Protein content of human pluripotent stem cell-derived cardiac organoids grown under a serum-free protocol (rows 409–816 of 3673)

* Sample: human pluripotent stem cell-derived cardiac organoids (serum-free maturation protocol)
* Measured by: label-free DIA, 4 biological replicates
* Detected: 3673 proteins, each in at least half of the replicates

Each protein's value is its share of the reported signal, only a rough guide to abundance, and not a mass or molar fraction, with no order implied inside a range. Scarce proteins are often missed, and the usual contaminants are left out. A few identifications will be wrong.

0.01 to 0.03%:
ABAT; ACADVL; ACAT1; ACOT13; ACSS3; ACTN1; ACTR2; ACTR3; ADD1; ADH5; ADPRHL1; AEBP1; AFG3L2; AGL; AGRN; AIMP2; AK1; AKR1A1; AKR1B1; ALDH1A1; ALDH3A2; ALDH6A1; ALDH9A1; ANP32B.
ANP32E; ANXA1; ANXA11; ANXA3; APEX1; APMAP; APOO; APRT; ARF3/ARF1; ARF4; ARF5; ARHGAP1; ARPC3; ARPC4; ARVCF; ASPH; ATIC; ATP1B3; ATP2B4; ATP5MJ; ATPAF2; BANF1; BASP1; BCAM.
BCKDHB; BUB3; CALU; CAPZA1; CAPZA2; CAPZB; CASQ2; CBX3; CBX5; CCN1; CCT2; CCT4; CCT5; CCT6A; CDC42; CDK9; CHCHD3; CIRBP; CISD2; CKB; CKMT2; CMAS; COA3; COL5A1.
COPA; COPB2; COX17; CPNE3; CPT2; CPVL; CPXM1; CRABP2; CRIP1; CRNKL1; CRYZ; CSE1L; CTNNB1; CTNND1; CTSC; CYB5A; CYB5B; CYB5R1; CYCS; DARS1; DBN1; DDX1; DDX21; DDX3X.
DDX5; DEK; DHX15; DNAJA2; DPYSL2; DYNC1H1; DYNLL2; ECI2; EEF1D; EIF4H; EIF5A; ELAVL1; ELMOD2; EMC6; ENAH; EPDR1; ERBB2; ERH; ERLIN2; EWSR1; EZR; FAM162A; FASN; FBL.
FBN1; FDPS; FHOD3; FKBP10; FKBP3; FLOT1; FLOT2; FMOD; FTH1; FTL; FUBP1; FXR1; GANAB; GATD3; GDF6; GNB1; GNB2; GNG12; GPC1; GPI; GPX1; GPX7; GRHPR; GSTK1.
GSTO1; GYG1; H1-10; HAPLN1; HDAC2; HDGF; HIBADH; HMGA1; HMGB2; HNRNPAB; HNRNPDL; HNRNPF; HNRNPH2; HNRNPUL1; HNRNPUL2; HSD17B12; HSD17B4; HSDL2; HSPA4; HSPB2; HYOU1; IARS2; IDH1; IDH3B.
IDH3G; IGF2BP2; IGF2BP3; ILF3; ILVBL; IPO5; ISOC1; ITGA7; IVD; KHDRBS1; KHSRP; KPNB1; KRR1; KTN1; LAMA2; LAMA5; LAMP2; LARS1; LDHA; LETM1; LGALS1; LMAN2; LMNB2; LONP1.
LRP1; LRPPRC; LRRC59; LTBP1; LYPLA1; MAK16; MB; MCM6; MFAP2; MGST3; MICOS13; MOGS; MRPL12; MRPL37; MRPS25; MRPS7; MT-ATP8; MTCH2; MTPN; MTX2; MXRA7; MYH9; MYL6; MYO18A.
MYO1C; MYOM1; NACA; NAP1L4; NARS1; NCAM1; NDUFA10; NDUFA11; NDUFA13; NDUFA2; NDUFA6; NDUFA8; NDUFA9; NDUFB1; NDUFB10; NDUFB3; NDUFB7; NDUFB9; NDUFC2; NDUFS7; NDUFV1; NEBL; NEXN; NIPSNAP1.
NIPSNAP3A; NOP56; NOP58; NPEPPS; NPPA; NSDHL; NSF; NUMA1; NUP54; NUTF2; OBSCN; OCIAD1; OGDH; OPA1; PA2G4; PABPC1; PABPC4; PABPN1; PAICS; PARP1; PCCB; PDIA4; PDLIM3; PDXDC1.
PEBP1; PFKM; PGRMC1; PGRMC2; POPDC2; PPFIBP1; PPIF; PPP1CA; PPP1CB; PPP1R12B; PPP2CA; PPP2R1A; PRCP; PRDX4; PRKACA; PRKAR1A; PRKCSH; PRKDC; PRPF8; PRXL2A; PSMC1; PSMC3; PSMC4; PSMC6.
PSMD11; PSMD14; PTGES3; PYCR1; PYGL; RAB14; RAB18; RAB1A; RAB21; RAB2A; RAB5A; RAB6A; RAC1; RALY; RANBP2; RAP1A; RARS1; RBM39; RBMX; RHOT2; RNH1; RNMT; RPL10A; RPL13A.
RPL21; RPL27; RPL31; RPL32; RPL35; RPL35A; RPL36; RPL36A; RPL37A; RPL38; RPL9; RPN2; RPS19; RPS21; RPS24; RUVBL1; RUVBL2; S100A11; S100A13; S100A6; SAMM50; SAR1A; SCCPDH; SCP2.
SDHA; SDHB; SEC61A1; SEPTIN2; SEPTIN7; SEPTIN8; SF3B1; SHMT2; SLC25A11; SLC25A13; SLC25A24; SLC27A6; SLIRP; SLMAP; SMARCC2; SND1; SNRNP70; SNRPD2; SNRPE; SNRPGP15/SNRPG; SNRPN/SNRPB; SNU13; SRP9; SRSF2.
SRSF6; SSB; SSR1; ST13; STIP1; STK39; STMN1; STOML2; SUB1; SUCLA2; SYNCRIP; SYNGR2; SYNPO2L; TAGLN; TARS1; TCP1; TGFBI; TJP1; TLN1; TMED10; TMED2; TMED5; TMED9; TMEM65.
TMPO; TNPO1; TOMM40; TOMM70; TPM2; TPP2; TRA2A; TRA2B; TST; TUBB2A; U2AF1; U2AF2; UBE2D3; UCHL1; UGDH; UGP2; UQCRQ; VAMP2; VAPB; VAT1; WDR1; YBX1; YWHAG; YWHAH.